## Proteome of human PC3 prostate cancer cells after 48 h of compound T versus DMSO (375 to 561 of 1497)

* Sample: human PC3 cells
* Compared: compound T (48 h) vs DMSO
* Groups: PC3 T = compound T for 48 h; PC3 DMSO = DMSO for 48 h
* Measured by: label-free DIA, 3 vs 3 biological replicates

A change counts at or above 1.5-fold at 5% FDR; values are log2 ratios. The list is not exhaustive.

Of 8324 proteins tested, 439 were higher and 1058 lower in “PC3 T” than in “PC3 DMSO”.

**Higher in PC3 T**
Receptor-type tyrosine-protein phosphatase epsilon (PTPRE) [P23469]: +0.9, 3/3 agree; E3 ubiquitin-protein ligase CBL-B (CBLB) [Q13191]: +0.9, 3/3 agree; Protein disulfide isomerase CRELD1 (CRELD1) [Q96HD1]: +0.9, 3/3 agree; Heat shock 70 kDa protein 13 (HSPA13) [P48723]: +0.9, 3/3 agree; Thrombospondin type-1 domain-containing protein 4 (THSD4) [Q6ZMP0]: +0.9, 3/3 agree; Zinc transporter 7 (SLC30A7) [Q8NEW0]: +0.9, 3/3 agree; Pyroglutamyl-peptidase 1 (PGPEP1) [Q9NXJ5]: +0.9, 3/3 agree; Fos-related antigen 2 (FOSL2) [P15408]: +0.9, 3/3 agree; Transmembrane protein 230 (TMEM230) [Q96A57]: +0.9, 3/3 agree; Mitochondrial import receptor subunit TOM40 homolog (TOMM40) [O96008]: +0.9, 3/3 agree; Zinc finger protein 513 (ZNF513) [Q8N8E2]: +0.9, 3/3 agree; Catechol O-methyltransferase domain-containing protein 1 (COMTD1) [Q86VU5]: +0.9, 3/3 agree; Neuropilin-1 (NRP1) [O14786]: +0.9, 3/3 agree; Mitochondrial import receptor subunit TOM7 homolog (TOMM7) [Q9P0U1]: +0.9, 3/3 agree; Diacylglycerol kinase eta (DGKH) [Q86XP1]: +0.9, 3/3 agree; P2X purinoceptor 4 (P2RX4) [Q99571]: +0.9, 3/3 agree; IgG receptor FcRn large subunit p51 (FCGRT) [P55899]: +0.9, 3/3 agree; Calpain-5 (CAPN5) [O15484]: +0.9, 3/3 agree.
Microtubule-associated serine/threonine-protein kinase 4 (MAST4) [O15021]: +0.9, 3/3 agree; Spermine oxidase (SMOX) [Q9NWM0]: +0.9, 3/3 agree; FERM domain-containing protein 6 (FRMD6) [Q96NE9]: +0.9, 3/3 agree; Protein-tyrosine kinase 2-beta (PTK2B) [Q14289]: +0.9, 3/3 agree; Alanine--tRNA ligase, cytoplasmic (AARS1) [P49588]: +0.8, 3/3 agree; Protein ERGIC-53 (LMAN1) [P49257]: +0.8, 3/3 agree; Synaptotagmin-7 (SYT7) [O43581]: +0.8, 3/3 agree; Sulfhydryl oxidase 1 (QSOX1) [O00391]: +0.8, 3/3 agree; Metalloproteinase inhibitor 2 (TIMP2) [P16035]: +0.8, 3/3 agree; Protein disulfide-isomerase A5 (PDIA5) [Q14554]: +0.8, 3/3 agree; Zinc finger FYVE domain-containing protein 1 (ZFYVE1) [Q9HBF4]: +0.8, 3/3 agree; Sialin (SLC17A5) [Q9NRA2]: +0.8, 3/3 agree; 3-hydroxyisobutyrate dehydrogenase, mitochondrial (HIBADH) [P31937]: +0.8, 3/3 agree; Large neutral amino acids transporter small subunit 1 (SLC7A5) [Q01650]: +0.8, 3/3 agree; Zinc finger CCCH domain-containing protein 6 (ZC3H6) [P61129]: +0.8, 3/3 agree; NPC intracellular cholesterol transporter 1 (NPC1) [O15118]: +0.8, 3/3 agree; Krueppel-like factor 4 (KLF4) [O43474]: +0.8, 3/3 agree; DnaJ homolog subfamily C member 10 (DNAJC10) [Q8IXB1]: +0.8, 3/3 agree.
Complement decay-accelerating factor (CD55) [P08174]: +0.8, 3/3 agree; Laminin subunit beta-2 (LAMB2) [P55268]: +0.8, 3/3 agree; Lysophospholipase D GDPD1 (GDPD1) [Q8N9F7]: +0.8, 3/3 agree; Sphingosine-1-phosphate lyase 1 (SGPL1) [O95470]: +0.8, 3/3 agree; Annexin A10 (ANXA10) [Q9UJ72]: +0.8, 3/3 agree; Solute carrier family 12 member 6 (SLC12A6) [Q9UHW9]: +0.8, 3/3 agree; Serine dehydratase-like (SDSL) [Q96GA7]: +0.8, 3/3 agree; Hypoxia up-regulated protein 1 (HYOU1) [Q9Y4L1]: +0.8, 3/3 agree; Integrin alpha-2 (ITGA2) [P17301]: +0.8, 3/3 agree; Synaptotagmin-like protein 1 (SYTL1) [Q8IYJ3]: +0.8, 3/3 agree; RNA-binding protein Nova-2 (NOVA2) [Q9UNW9]: +0.8, 3/3 agree; B box and SPRY domain-containing protein (BSPRY) [Q5W0U4]: +0.8, 3/3 agree; Kinesin-like protein KIF13B (KIF13B) [Q9NQT8]: +0.8, 3/3 agree; Headcase protein homolog (HECA) [Q9UBI9]: +0.8, 3/3 agree; Translocation protein SEC62 (SEC62) [Q99442]: +0.8, 3/3 agree; Ubiquitin carboxyl-terminal hydrolase 43 (USP43) [Q70EL4]: +0.8, 3/3 agree; Bisphosphoglycerate mutase (BPGM) [P07738]: +0.8, 3/3 agree; Anterior gradient protein 2 homolog (AGR2) [O95994]: +0.8, 3/3 agree.
Formin-like protein 2 (FMNL2) [Q96PY5]: +0.8, 3/3 agree; Core histone macro-H2A.2 (MACROH2A2) [Q9P0M6]: +0.8, 3/3 agree; Eukaryotic translation elongation factor 1 epsilon-1 (EEF1E1) [O43324]: +0.8, 3/3 agree; Glypican-1 (GPC1) [P35052]: +0.8, 3/3 agree; SH3 and multiple ankyrin repeat domains protein 2 (SHANK2) [Q9UPX8]: +0.8, 3/3 agree; Thromboxane-A synthase (TBXAS1) [P24557]: +0.8, 3/3 agree; Ankyrin repeat and SOCS box protein 1 (ASB1) [Q9Y576]: +0.8, 3/3 agree; Transmembrane emp24 domain-containing protein 10 (TMED10) [P49755]: +0.8, 3/3 agree; Glutathione S-transferase kappa 1 (GSTK1) [Q9Y2Q3]: +0.8, 3/3 agree; Melanoma inhibitory activity protein 2 (MIA2) [Q96PC5]: +0.8, 3/3 agree; Endoplasmin (HSP90B1) [P14625]: +0.8, 3/3 agree; Formin-like protein 1 (FMNL1) [O95466]: +0.8, 3/3 agree; Leucine-rich repeat and calponin homology domain-containing protein 2 (LRCH2) [Q5VUJ6]: +0.8, 3/3 agree; Actin-binding LIM protein 3 (ABLIM3) [O94929]: +0.8, 3/3 agree; Vesicular integral-membrane protein VIP36 (LMAN2) [Q12907]: +0.8, 3/3 agree; Calmegin (CLGN) [O14967]: +0.8, 3/3 agree; Proton-coupled zinc antiporter SLC30A1 (SLC30A1) [Q9Y6M5]: +0.8, 3/3 agree; Glycerophosphodiester phosphodiesterase 1 (GDE1) [Q9NZC3]: +0.8, 3/3 agree.
Peroxisomal trans-2-enoyl-CoA reductase (PECR) [Q9BY49]: +0.8, 3/3 agree; Next to BRCA1 gene 1 protein (NBR1) [Q14596]: +0.8, 3/3 agree; Very-long-chain enoyl-CoA reductase (TECR) [Q9NZ01]: +0.8, 3/3 agree; Endoplasmic reticulum-Golgi intermediate compartment protein 2 (ERGIC2) [Q96RQ1]: +0.8, 3/3 agree; Inositol polyphosphate 4-phosphatase type II (INPP4B) [O15327]: +0.8, 3/3 agree; Amyloid beta precursor like protein 2 (APLP2) [Q06481]: +0.8, 3/3 agree; Propionyl-CoA carboxylase beta chain, mitochondrial (PCCB) [P05166]: +0.8, 3/3 agree; Chondroitin sulfate synthase 3 (CHSY3) [Q70JA7]: +0.8, 3/3 agree; Calcium-independent phospholipase A2-gamma (PNPLA8) [Q9NP80]: +0.8, 3/3 agree; Transmembrane protein 43 (TMEM43) [Q9BTV4]: +0.8, 3/3 agree; Epoxide hydrolase 1 (EPHX1) [P07099]: +0.8, 3/3 agree; Glycine--tRNA ligase (GARS1) [P41250]: +0.8, 3/3 agree; Long-chain fatty acid transport protein 2 (SLC27A2) [O14975]: +0.8, 3/3 agree; Granule associated Rac and RHOG effector protein 1 (GARRE1) [O15063]: +0.8, 3/3 agree; Gelsolin (GSN) [P06396]: +0.8, 3/3 agree; Trefoil factor 1 (TFF1) [P04155]: +0.8, 3/3 agree; Voltage-gated potassium channel subunit beta-2 (KCNAB2) [Q13303]: +0.8, 3/3 agree; Acyl-CoA dehydrogenase family member 11 (ACAD11) [Q709F0]: +0.8, 3/3 agree.
GTP-binding protein Rit1 (RIT1) [Q92963]: +0.8, 3/3 agree; Glutathione S-transferase theta-1 (GSTT1) [P30711]: +0.8, 3/3 agree; 1-phosphatidylinositol 4,5-bisphosphate phosphodiesterase gamma-2 (PLCG2) [P16885]: +0.8, 3/3 agree.

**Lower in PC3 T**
Sortilin (SORT1) [Q99523]: -1.7, 3/3 agree; Zinc finger HIT domain-containing protein 3 (ZNHIT3) [Q15649]: -1.7, 3/3 agree; Chromosome-associated kinesin KIF4A (KIF4A) [O95239]: -1.7, 3/3 agree; Ras association domain-containing protein 1 (RASSF1) [Q9NS23]: -1.7, 2/2 agree; Microtubule cross-linking factor 2 (MTCL2) [O94964]: -1.7, 3/3 agree; Mitogen-activated protein kinase kinase kinase 6 (MAP3K6) [O95382]: -1.7, 3/3 agree; Dihydrofolate reductase (DHFR) [P00374]: -1.7, 3/3 agree; Serine/threonine-protein phosphatase 4 regulatory subunit 3B (PPP4R3B) [Q5MIZ7]: -1.7, 3/3 agree; Serine/threonine-protein kinase Nek6 (NEK6) [Q9HC98]: -1.7, 2/2 agree; DNA-directed RNA polymerases I, II, and III subunit RPABC5 (POLR2L) [P62875]: -1.7, 3/3 agree; Tyrosine-protein kinase JAK2 (JAK2) [O60674]: -1.7, 2/2 agree; Kinetochore protein NDC80 homolog (NDC80) [O14777]: -1.6, 3/3 agree; Ras and Rab interactor 2 (RIN2) [Q8WYP3]: -1.6, 3/3 agree; Bcl-2-like protein 12 (BCL2L12) [Q9HB09]: -1.6, 3/3 agree.
Treslin (TICRR) [Q7Z2Z1]: -1.6, 3/3 agree; Cysteine-rich PDZ-binding protein (CRIPT) [Q9P021]: -1.6, 3/3 agree; Peroxynitrite isomerase THAP4 (THAP4) [Q8WY91]: -1.6, 2/2 agree; Mitochondrial ribosome-associated GTPase 2 (MTG2) [Q9H4K7]: -1.6, 3/3 agree; Inactive tyrosine-protein kinase 7 (PTK7) [Q13308]: -1.6, 3/3 agree; RecQ-mediated genome instability protein 1 (RMI1) [Q9H9A7]: -1.6, 3/3 agree; Rac GTPase-activating protein 1 (RACGAP1) [Q9H0H5]: -1.6, 3/3 agree; Oxysterols receptor LXR-beta (NR1H2) [P55055]: -1.6, 3/3 agree; Cyclin-dependent kinase 4 (CDK4) [P11802]: -1.6, 3/3 agree; Alpha-catulin (CTNNAL1) [Q9UBT7]: -1.6, 3/3 agree; Syntaxin-binding protein 4 (STXBP4) [Q6ZWJ1]: -1.6, 3/3 agree; Uridine-cytidine kinase 2 (UCK2) [Q9BZX2]: -1.6, 3/3 agree; Basic helix-loop-helix ARNT-like protein 2 (BMAL2) [Q8WYA1]: -1.6, 3/3 agree; Cullin-7 (CUL7) [Q14999]: -1.6, 3/3 agree.
Krueppel-like factor 10 (KLF10) [Q13118]: -1.6, 3/3 agree; Sororin (CDCA5) [Q96FF9]: -1.6, 3/3 agree; Centrosomal protein of 55 kDa (CEP55) [Q53EZ4]: -1.6, 3/3 agree; Calbindin (CALB1) [P05937]: -1.6, 2/2 agree; DNA dC->dU-editing enzyme APOBEC-3B (APOBEC3B) [Q9UH17]: -1.6, 3/3 agree; Protein mono-ADP-ribosyltransferase PARP14 (PARP14) [Q460N5]: -1.6, 3/3 agree; Solute carrier family 4 member 11 (SLC4A11) [Q8NBS3]: -1.5, 3/3 agree; Citron Rho-interacting kinase (CIT) [O14578]: -1.5, 3/3 agree; Cytoskeleton-associated protein 2 (CKAP2) [Q8WWK9]: -1.5, 3/3 agree; tRNA dimethylallyltransferase (TRIT1) [Q9H3H1]: -1.5, 3/3 agree; Carbonic anhydrase 12 (CA12) [O43570]: -1.5, 3/3 agree; Replication termination factor 2 (RTF2) [Q9BY42]: -1.5, 3/3 agree; UAP56-interacting factor (FYTTD1) [Q96QD9]: -1.5, 3/3 agree; Extracellular sulfatase Sulf-2 (SULF2) [Q8IWU5]: -1.5, 3/3 agree.
Carbohydrate sulfotransferase 7 (CHST7) [Q9NS84]: -1.5, 2/2 agree; Unconventional myosin-X (MYO10) [Q9HD67]: -1.5, 2/2 agree; tRNA (cytosine(34)-C(5))-methyltransferase, mitochondrial (NSUN3) [Q9H649]: -1.5, 3/3 agree; GATOR1 complex protein NPRL3 (NPRL3) [Q12980]: -1.5, 3/3 agree; Sperm-associated antigen 5 (SPAG5) [Q96R06]: -1.5, 3/3 agree; E3 ubiquitin-protein ligase AMFR (AMFR) [Q9UKV5]: -1.5, 3/3 agree; Hepatocyte growth factor receptor (MET) [P08581]: -1.5, 3/3 agree; 18S rRNA aminocarboxypropyltransferase (TSR3) [Q9UJK0]: -1.5, 3/3 agree; Coiled-coil domain-containing protein 32 (CCDC32) [Q9BV29]: -1.5, 3/3 agree; Centrosomal protein of 85 kDa-like (CEP85L) [Q5SZL2]: -1.5, 3/3 agree; Zinc finger protein 217 (ZNF217) [O75362]: -1.5, 3/3 agree; BTB/POZ domain-containing adapter for CUL3-mediated RhoA degradation protein 2 (TNFAIP1) [Q13829]: -1.5, 3/3 agree; Mitochondrial mRNA pseudouridine synthase RPUSD3 (RPUSD3) [Q6P087]: -1.5, 3/3 agree; Transcription factor 12 (TCF12) [Q99081]: -1.5, 3/3 agree.
Aryl hydrocarbon receptor (AHR) [P35869]: -1.5, 3/3 agree; Calcium-binding and coiled-coil domain-containing protein 2 (CALCOCO2) [Q13137]: -1.5, 3/3 agree; Plasma alpha-L-fucosidase (FUCA2) [Q9BTY2]: -1.5, 3/3 agree; Kinetochore protein Spc24 (SPC24) [Q8NBT2]: -1.5, 3/3 agree; CD320 antigen (CD320) [Q9NPF0]: -1.5, 3/3 agree; Protein YAE1 homolog (YAE1) [Q9NRH1]: -1.5, 3/3 agree; E3 ubiquitin-protein ligase RNF220 (RNF220) [Q5VTB9]: -1.5, 3/3 agree; DNA-binding protein RFXANK (RFXANK) [O14593]: -1.5, 3/3 agree; Nitric oxide-associated protein 1 (NOA1) [Q8NC60]: -1.5, 3/3 agree; Methionine synthase reductase (MTRR) [Q9UBK8]: -1.5, 3/3 agree; Helicase-like transcription factor (HLTF) [Q14527]: -1.5, 3/3 agree; Erythroid differentiation-related factor 1 (EDRF1) [Q3B7T1]: -1.5, 3/3 agree; Nectin-1 (NECTIN1) [Q15223]: -1.5, 3/3 agree; Adenylate kinase isoenzyme 5 (AK5) [Q9Y6K8]: -1.4, 3/3 agree.
DNA repair protein RAD51 homolog 3 (RAD51C) [O43502]: -1.4, 3/3 agree; Vitamin K-dependent gamma-carboxylase (GGCX) [P38435]: -1.4, 3/3 agree; Translation initiation factor eIF2 assembly protein (CDC123) [O75794]: -1.4, 3/3 agree; Tyrosine-protein kinase receptor TYRO3 (TYRO3) [Q06418]: -1.4, 2/2 agree; Smoothelin (SMTN) [P53814]: -1.4, 3/3 agree; Poly(A) polymerase gamma (PAPOLG) [Q9BWT3]: -1.4, 3/3 agree; Single-stranded DNA-binding protein 3 (SSBP3) [Q9BWW4]: -1.4, 2/2 agree; Lysine-specific demethylase 4B (KDM4B) [O94953]: -1.4, 3/3 agree; Ribosome quality control complex subunit TCF25 (TCF25) [Q9BQ70]: -1.4, 3/3 agree; Kelch-like protein 9 (KLHL9) [Q9P2J3]: -1.4, 3/3 agree; Muskelin (MKLN1) [Q9UL63]: -1.4, 3/3 agree; Transmembrane protein 242 (TMEM242) [Q9NWH2]: -1.4, 3/3 agree; Dickkopf-related protein 1 (DKK1) [O94907]: -1.4, 3/3 agree; Tectonic-like complex member MKS1 (MKS1) [Q9NXB0]: -1.4, 2/2 agree.
BTB/POZ domain-containing protein 10 (BTBD10) [Q9BSF8]: -1.4, 3/3 agree; Transforming acidic coiled-coil-containing protein 3 (TACC3) [Q9Y6A5]: -1.4, 3/3 agree; Transcription factor IIIB 90 kDa subunit (BRF1) [Q92994]: -1.4, 2/2 agree; Serine/threonine-protein kinase SIK2 (SIK2) [Q9H0K1]: -1.4, 3/3 agree; Tetratricopeptide repeat protein 12 (TTC12) [Q9H892]: -1.4, 3/3 agree; COUP transcription factor 2 (NR2F2) [P24468]: -1.4, 3/3 agree; Zinc finger BED domain-containing protein 5 (ZBED5) [Q49AG3]: -1.4, 2/2 agree; Chromatin assembly factor 1 subunit B (CHAF1B) [Q13112]: -1.4, 3/3 agree; Ephrin type-A receptor 7 (EPHA7) [Q15375]: -1.4, 3/3 agree; POZ-, AT hook-, and zinc finger-containing protein 1 (PATZ1) [Q9HBE1]: -1.4, 3/3 agree.